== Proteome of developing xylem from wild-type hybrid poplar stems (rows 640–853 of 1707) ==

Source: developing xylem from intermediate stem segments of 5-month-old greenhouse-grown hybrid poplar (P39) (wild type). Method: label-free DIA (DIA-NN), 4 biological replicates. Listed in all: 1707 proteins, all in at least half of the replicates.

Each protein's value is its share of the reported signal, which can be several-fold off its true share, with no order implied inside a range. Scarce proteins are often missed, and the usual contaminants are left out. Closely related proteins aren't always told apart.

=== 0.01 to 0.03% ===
D5086_0000000890 (Heat shock protein 83 isoform X3) [A0A4U5R3U7]; D5086_0000002250 (Eukaryotic translation initiation factor 3 subunit H) [A0A4V6ACE8]; D5086_0000002950 (Fe2OG dioxygenase domain-containing protein) [A0A4V6ACE9]; D5086_0000006870 (COP1-interacting protein 7) [A0A4U5R3F4]; D5086_0000010880 (Splicing factor family protein) [A0A4U5R5M6]; D5086_0000011150 (Peptidase M1 family protein) [A0A4U5R2B3]; D5086_0000011590 (Chorismate synthase) [A0A4U5R2L4]; D5086_0000013520 (Probable 6-phosphogluconolactonase) [A0A4U5R153]; D5086_0000014020 (FAS1 domain-containing protein) [A0A4U5R198].
D5086_0000014080 (Protein BOBBER 1-like isoform X1) [A0A4U5R194]; D5086_0000015120 (Ribosomal protein L19) [A0A4U5R1J8]; D5086_0000015150 (Nascent polypeptide-associated complex subunit beta) [A0A4U5R2I8]; D5086_0000015910 (Ribosomal protein L33) [A0A4U5QZM6]; D5086_0000019540 (DnaJ protein-like) [A0A4U5R0C7]; D5086_0000019700 (ubiquitinyl hydrolase 1) [A0A4U5R2K6]; D5086_0000020230 (60S ribosomal protein L7-4) [A0A4U5R0K1]; D5086_0000020600 (Pyruvate kinase) [A0A4U5R2S5]; D5086_0000021000 (Double-stranded DNA-binding family protein) [A0A4U5R1A5].
D5086_0000021280 (Fasciclin-like arabinogalactan protein 12 isoform X2) [A0A4U5NNZ7]; D5086_0000022290 (4-hydroxy-4-methyl-2-oxoglutarate aldolase) [A0A4U5R0D2]; D5086_0000023780 (Ubiquitin carboxyl-terminal hydrolase) [A0A4U5QYK0]; D5086_0000024390 (Pectin acetylesterase) [A0A4U5QZX6]; D5086_0000026240 (ADP-glucose pyrophosphorylase family protein) [A0A4U5QZ07]; D5086_0000027200 (Putative G3BP-like protein isoform X3) [A0A4U5R282]; D5086_0000030020 (Alkaline/neutral invertase) [A0A4U5QDJ6]; D5086_0000031770 (UDP-glycosyltransferase 88A1-like isoform X1) [A0A4U5QWB5]; D5086_0000033540 (Glyoxylate/hydroxypyruvate reductase A HPR2-like) [A0A4U5R041].
D5086_0000034280 (Developmentally-regulated G-protein 2) [A0A4U5QXD8]; D5086_0000034860 (Proteasome subunit alpha type) [A0A4U5QY35]; D5086_0000034880 (alanine transaminase) [A0A4U5QXI7]; D5086_0000037860 (Ubiquitin receptor RAD23) [A0A4U5QX39]; D5086_0000037910 (Tetraketide alpha-pyrone reductase 2-like) [A0A4U5QVH7]; D5086_0000038170 (cysteine--tRNA ligase) [A0A4U5QVP7]; D5086_0000039530 (26S proteasome regulatory subunit S3 family protein) [A0A4U5QUL4]; D5086_0000039590 (SKP1-like protein) [A0A4U5QUT3]; D5086_0000040250 (Phosphorylase family protein) [A0A4V6ABG6].
D5086_0000040870 (Aminotransferase class I/classII domain-containing protein) [A0A4U5QSK7]; D5086_0000041300 (Serine/threonine-protein phosphatase 5) [A0A4V6AB97]; D5086_0000041850 (MPN domain-containing protein) [A0A4U5QU11]; D5086_0000042630 (60S ribosomal protein L18) [A0A4U5QUP5]; D5086_0000042950 (Thioredoxin domain-containing protein) [A0A4U5QUB7]; D5086_0000043180 (Peptidase S9 prolyl oligopeptidase catalytic domain-containing protein) [A0A4U5QT97]; D5086_0000045140 (Glycosyltransferase) [A0A4U5QTQ4]; D5086_0000045150 (Putative flavonol 3-o-glucosyltransferase family protein) [A0A4U5QUX2]; D5086_0000050870 (Multi-copper oxidase type 1 family protein) [A0A4U5QRI3].
D5086_0000051070 (Transducin family protein) [A0A4U5QRJ9]; D5086_0000052500 (Vacuolar protein sorting-associated protein 32-like 2-like) [A0A4U5QEK0]; D5086_0000056490 (Macrophage migration inhibitory factor family protein) [A0A4V6ABP1]; D5086_0000057460 (Universal stress protein A-like protein) [A0A4U5QR45]; D5086_0000057720 (methylmalonate-semialdehyde dehydrogenase (CoA acylating)) [A0A4U5QPY2]; D5086_0000057830 (PB1 domain-containing protein) [A0A4U5QR51]; D5086_0000058450 (acetylornithine transaminase) [A0A4U5QPR5]; D5086_0000058810 (Beta-galactosidase) [A0A4U5QRB8]; D5086_0000060250 (60S ribosomal protein L17-2) [A0A4U5QPQ0].
D5086_0000060570 (3-oxoacyl-[acyl-carrier-protein] reductase) [A0A4U5QPK8]; D5086_0000061440 (glucose-6-phosphate 1-epimerase) [A0A4U5QUE8]; D5086_0000061650 (Serine/threonine-protein phosphatase 2A 65 kDa regulatory subunit A beta isoform-like) [A0A4V6AB11]; D5086_0000063420 (Cystathionine gamma-synthase 1, chloroplastic-like) [A0A4U5QNL1]; D5086_0000063630 (Chorismate mutase) [A0A4U5QNL4]; D5086_0000066630 (Ras GTPase-activating protein-binding protein 1) [A0A4U5QRK4]; D5086_0000066740 (peptidylprolyl isomerase) [A0A4U5QMT1]; D5086_0000067510 (G3BP-like protein) [A0A4U5QT91]; D5086_0000068140 (Eukaryotic translation initiation factor 3 subunit B) [A0A4U5QM02].
D5086_0000068300 (MI domain-containing protein) [A0A4U5QNE7]; D5086_0000071590 (Prolyl endopeptidase) [A0A4U5QLL9]; D5086_0000073490 (Patellin-3-like) [A0A4V6AAJ7]; D5086_0000074810 (Dihydroxyacetone kinase family protein) [A0A4V6AAI0]; D5086_0000077650 (Putative steroid-binding protein 3) [A0A4U5QKF1]; D5086_0000079200 (eIF-2B GDP-GTP exchange factor subunit epsilon) [A0A4U5QPR4]; D5086_0000080070 ((DL)-glycerol-3-phosphatase 2) [A0A4U5QKC3]; D5086_0000082530 (HSP80 family protein) [A0A4U5QMR8]; D5086_0000083270 (Nephrocystin-3-like) [A0A4U5QJN9].
D5086_0000084570 (Glutaredoxin domain-containing protein) [A0A4U5QJR9]; D5086_0000085110 (Fe2OG dioxygenase domain-containing protein) [A0A4U5QI64]; D5086_0000087920 (Inositol-1-monophosphatase) [A0A4U5QHP7]; D5086_0000088680 (Latex-abundant family protein) [A0A4U5QKS2]; D5086_0000089830 (Pyrroline-5-carboxylate reductase) [A0A4U5QH84]; D5086_0000090700 (40S ribosomal protein S2) [A0A4U5QII5]; D5086_0000092020 (Beta-adaptin-like protein) [A0A4U5QGG4]; D5086_0000092210 (AB hydrolase-1 domain-containing protein) [A0A4U5QHD7]; D5086_0000093880 (Triosephosphate isomerase, cytosolic) [A0A4U5QGK6].
D5086_0000094160 (ADF-H domain-containing protein) [A0A4U5QGW5]; D5086_0000095460 (Protein unc-13 homolog) [A0A4U5QFG9]; D5086_0000096150 (Ubiquitin receptor RAD23) [A0A4U5NAS2]; D5086_0000096300 (Nardilysin) [A0A4U5QIW5]; D5086_0000097600 (Caffeoyl-CoA O-methyltransferase) [A0A4U5QF37]; D5086_0000101320 (Cysteine proteinase inhibitor) [A0A4U5QEI8]; D5086_0000101870 (Uridine 5'-monophosphate synthase) [A0A4U5QEC0]; D5086_0000104330 (DJ-1/PfpI domain-containing protein) [A0A4U5QD27]; D5086_0000104360 (GTP-binding family protein) [A0A4U5QD87].
D5086_0000106460 (methionine--tRNA ligase) [A0A4V6A9P6]; D5086_0000107310 (Protein transport protein SEC23) [A0A4U5QDH2]; D5086_0000107320 (Sinapyl alcohol dehydrogenase) [A0A4U5QCY1]; D5086_0000109090 (Clathrin heavy chain) [A0A4U5QD14]; D5086_0000110390 (Phosphoglycerate kinase) [A0A4U5QBC7]; D5086_0000110510 (Inosine-5'-monophosphate dehydrogenase) [A0A4U5QGE6]; D5086_0000112260 (2-hydroxyacyl-CoA lyase) [A0A4U5QBW2]; D5086_0000117270 (Inhibitor I9 domain-containing protein) [A0A4U5Q9J5]; D5086_0000119660 (FAS1 domain-containing protein) [A0A4U5QA43].
D5086_0000120000 (40S ribosomal protein S8) [A0A4U5LSE3]; D5086_0000121380 (Eukaryotic initiation factor 4A-3) [A0A4U5QDX2]; D5086_0000130260 (Chromoplast-specific carotenoid-associated protein CHRC) [A0A4U5Q7G5]; D5086_0000131030 (Carbonic anhydrase) [A0A4U5N7R8]; D5086_0000133220 (Polyadenylate-binding protein) [A0A4U5QA69]; D5086_0000133650 (Alpha/beta hydrolase fold-3 domain-containing protein) [A0A4U5Q4Y4]; D5086_0000133880 (Oxidoreductase family protein) [A0A4U5Q6D7]; D5086_0000134230 (Phospholipase A-2-activating protein) [A0A4V6A916]; D5086_0000134590 (RRM domain-containing protein) [A0A4U5Q6I9].
D5086_0000142380 (Putative fructokinase-7 isoform X1) [A0A4U5Q3G8]; D5086_0000143590 (alpha,alpha-trehalose-phosphate synthase (UDP-forming)) [A0A4U5Q373]; D5086_0000143940 (S-adenosylmethionine synthase) [A0A4U5Q2N8]; D5086_0000145290 (19S proteosome subunit 9 family protein) [A0A4U5Q2M6]; D5086_0000147130 (26S proteasome AAA-ATPase subunit family protein) [A0A4U5Q734]; D5086_0000148670 (UBA and UBX domain-containing protein) [A0A4U5Q1C2]; D5086_0000149830 (Bifunctional aspartokinase/homoserine dehydrogenase 2, chloroplastic-like) [A0A4U5Q118]; D5086_0000150110 (Small ribosomal subunit protein eS1) [A0A4U5Q113]; D5086_0000152900 (Protein IQ-DOMAIN 32-like isoform X2) [A0A4U5Q0D6].
D5086_0000157640 (Protein SPIRAL1-like 1) [A0A4U5PZC2]; D5086_0000159770 (Ubiquitin domain-containing protein DSK2a-like) [A0A4U5PYS0]; D5086_0000163240 (Kinesin-like protein) [A0A4U5PY31]; D5086_0000164370 (Aminopeptidase P family protein) [A0A4U5PX50]; D5086_0000167660 (UBP1-associated protein 2C) [A0A4U5PWR2]; D5086_0000172280 (Prefoldin subunit 2 family protein) [A0A4U5PYN7]; D5086_0000174530 (60S ribosomal protein L21) [A0A4V6A822]; D5086_0000175150 (Glutathione peroxidase) [A0A4U5PVZ1]; D5086_0000175530 (Elongation factor Tu) [A0A4U5PUN4].
D5086_0000175650 (Hydroxymethylglutaryl-CoA synthase) [A0A4U5PW31]; D5086_0000176790 (Aconitase A/isopropylmalate dehydratase small subunit swivel domain-containing protein) [A0A4V6A813]; D5086_0000183160 (Ubiquitin receptor RAD23) [A0A4U5PUL1]; D5086_0000185070 (SKP1-like protein) [A0A4U5PT60]; D5086_0000185640 (Actin cytoskeleton-regulatory complex protein PAN1) [A0A4U5PTQ7]; D5086_0000186910 (Villin-4-like) [A0A4U5PSZ2]; D5086_0000187440 (Alcohol dehydrogenase family protein) [A0A4V6A817]; D5086_0000190320 (Signal recognition particle subunit SRP72) [A0A4U5PQL5]; D5086_0000194310 (NAD(P)H dehydrogenase (quinone)) [A0A4U5PP57].
D5086_0000196130 (HECT-type E3 ubiquitin transferase) [A0A4U5PUC8]; D5086_0000196340 (phosphoenolpyruvate carboxykinase (ATP)) [A0A4V6A7I7]; D5086_0000196860 (Blue copper protein-like) [A0A4U5PPV3]; D5086_0000197200 (14-3-3 protein 7) [A0A4U5PRX6]; D5086_0000202700 (tryptophan--tRNA ligase) [A0A4U5PP47]; D5086_0000204350 (H(+)-exporting diphosphatase) [A0A4U5PND5]; D5086_0000204950 (Protein kinase domain-containing protein) [A0A4U5PNJ6]; D5086_0000205310 (TOG domain-containing protein) [A0A4U5PP18]; D5086_0000208140 (Isoaspartyl peptidase/L-asparaginase 1) [A0A4U5PLG4].
D5086_0000210310 (Subtilase family protein) [A0A4U5PMS1]; D5086_0000210670 (Bifunctional dTDP-4-dehydrorhamnose 3,5-epimerase/dTDP-4-dehydrorhamnose reductase) [A0A4U5PKH7]; D5086_0000211230 (Tubulin beta chain) [A0A4U5PL31]; D5086_0000211580 (Puromycin-sensitive aminopeptidase-like isoform X1) [A0A4U5PLW0]; D5086_0000212780 (MalT-like TPR region domain-containing protein) [A0A4U5PM46]; D5086_0000213560 (Hydroxycinnamoyl-CoA:shikimate/quinate hydroxycinnamoyl transferase) [A0A4U5PLK7]; D5086_0000214870 (Leucine aminopeptidase 1-like) [A0A4U5PNM5]; D5086_0000217290 (SIT4 phosphatase-associated family protein) [A0A4V6A5S2]; D5086_0000217470 (Fasciclin-like AGP 15 family protein) [A0A4U5P7W1].
D5086_0000218810 (aldehyde dehydrogenase (NAD(+))) [A0A4U5P7T5]; D5086_0000219680 (Plant/F25P12-18 protein) [A0A4U5P6E4]; D5086_0000224310 (NAD-dependent epimerase/dehydratase domain-containing protein) [A0A4U5P525]; D5086_0000225820 (Protein kinase domain-containing protein) [A0A4U5P648]; D5086_0000225860 (Aminoacyl tRNA synthase complex-interacting multifunctional protein 1 isoform X1) [A0A4V6A5H5]; D5086_0000226540 (transaldolase) [A0A4U5P670]; D5086_0000226710 (L-lactate dehydrogenase) [A0A4U5P5Q9]; D5086_0000229080 (DUF2470 domain-containing protein) [A0A4U5P3R0]; D5086_0000231460 (GTP-binding protein YPTM2) [A0A4V6A5D9].
D5086_0000232810 (MULTIFUNCTIONAL family protein) [A0A4U5P2N6]; D5086_0000233920 (Uncharacterized protein) [A0A4U5P2N9]; D5086_0000234950 (COP1-interacting protein 7) [A0A4U5P3G4]; D5086_0000236290 (Ran-binding protein 1-like c-like) [A0A4U5P291]; D5086_0000238980 (V-type proton ATPase subunit C) [A0A4U5NT50]; D5086_0000240330 (HTH cro/C1-type domain-containing protein) [A0A4U5NSN0]; D5086_0000240520 (Putative 4-methyl-5(B-hydroxyethyl)-thiazole monophosphate family protein) [A0A4U5NQP9]; D5086_0000240740 (aminodeoxychorismate lyase) [A0A4U5NT33]; D5086_0000241410 (Ubiquitin-conjugating enzyme E2 variant 1D) [A0A4U5NQH4].
D5086_0000246060 (alpha,alpha-trehalose-phosphate synthase (UDP-forming)) [A0A4U5NR68]; D5086_0000247210 (Hyaluronan/mRNA-binding protein domain-containing protein) [A0A4U5NPB2]; D5086_0000249540 (60S ribosomal protein L7-4-like) [A0A4U5NNU7]; D5086_0000251740 (T-complex protein 1 subunit gamma) [A0A4V6A475]; D5086_0000255730 (Peptidyl-prolyl cis-trans isomerase) [A0A4V6A3U5]; D5086_0000256160 (Glycyl-tRNA synthetase family protein) [A0A4U5NLZ5]; D5086_0000260280 (Fasciclin-like arabinogalactan protein 15) [A0A4U5MP91]; D5086_0000262160 (Eukaryotic translation initiation factor 3 subunit E) [A0A4U5NNC7]; D5086_0000262530 (Vesicle tethering family protein) [A0A4U5NN53].
D5086_0000263470 (Protein transport protein SEC13-like B) [A0A4U5NL61]; D5086_0000266450 (Proteasome subunit beta) [A0A4U5NLU1]; D5086_0000269570 (Chaperonin CPN60-2 family protein) [A0A4V6A2J3]; D5086_0000269970 (Glutathione reductase) [A0A4V6A2R8]; D5086_0000271860 (Oxidoreductase family protein) [A0A4U5NAZ5]; D5086_0000273000 (Alcohol dehydrogenase) [A0A4U5NAZ0]; D5086_0000278770 (oligopeptidase A) [A0A4U5N7V6]; D5086_0000282690 (Profilin) [A0A4U5N704]; D5086_0000283460 (60S ribosomal protein L9) [A0A4U5MZL3].
D5086_0000285090 (Peptidyl-prolyl cis-trans isomerase) [A0A4U5MZ67]; D5086_0000287100 (40S ribosomal protein S11) [A0A4U5MYU9]; D5086_0000287860 (4-hydroxy-tetrahydrodipicolinate synthase) [A0A4U5MYP4]; D5086_0000292870 (Tubulin-specific chaperone A) [A0A4U5MXH3]; D5086_0000293000 (WEB family protein) [A0A4U5MX89]; D5086_0000294320 (Vesicle transport v-SNARE 12-like isoform X1) [A0A4U5MWR7]; D5086_0000297100 (Developmentally-regulated G-protein 3) [A0A4U5MW13]; D5086_0000299300 (NAD-dependent epimerase/dehydratase family protein) [A0A4U5MW24]; D5086_0000301150 (Ubiquitin-like domain-containing protein) [A0A4U5MPL9].
D5086_0000302240 (K Homology domain-containing protein) [A0A4U5MQ91]; D5086_0000302550 (ribose-5-phosphate isomerase) [A0A4U5MP28]; D5086_0000303470 (3-ketoacyl-CoA thiolase 2, peroxisomal-like) [A0A4U5MNN5]; D5086_0000304300 (Aldose 1-epimerase) [A0A4U5MN56]; D5086_0000304850 (Tryptophan synthase beta chain-like PALP domain-containing protein) [A0A4U5MNH9]; D5086_0000311350 (Fasciclin-like arabinogalactan protein 17) [A0A4V5ZZ54]; D5086_0000314830 (Protein kinase domain-containing protein) [A0A4U5MAL7]; D5086_0000317320 (Citrate synthase) [A0A4U5MBT4]; D5086_0000318820 (Glucose-6-phosphate 1-dehydrogenase) [A0A4U5M9S8].
D5086_0000319040 (Major latex allergen Hev b 5-like isoform X1) [A0A4U5M9M6]; D5086_0000322780 (Phytocyanin domain-containing protein) [A0A4U5M609]; D5086_0000322970 (40S ribosomal protein S24) [A0A4U5M589]; D5086_0000325790 (RNA helicase) [A0A4U5LT36]; D5086_0000327040 (DUF642 domain-containing protein) [A0A4U5LSF9]; D5086_0000328810 (Ketol-acid reductoisomerase) [A0A4U5LQ52]; EIF6 (Eukaryotic translation initiation factor 6) [A0A4U5R1E4].